## F6QEL0, Cystatin, Bos taurus

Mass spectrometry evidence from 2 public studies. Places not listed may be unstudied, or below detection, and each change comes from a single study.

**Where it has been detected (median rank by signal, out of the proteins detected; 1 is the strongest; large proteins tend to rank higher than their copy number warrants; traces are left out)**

• anterior pituitary	no. 1200 of 3800 (1 study)

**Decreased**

• TNFα/IL-6/sIL-6R cytokines vs untreated, in culture medium of knee articular cartilage explants from 1-2-week-old calves: 42× (n=3)
• dexamethasone vs untreated, in culture medium of knee articular cartilage explants from 1-2-week-old calves: 6× (n=3)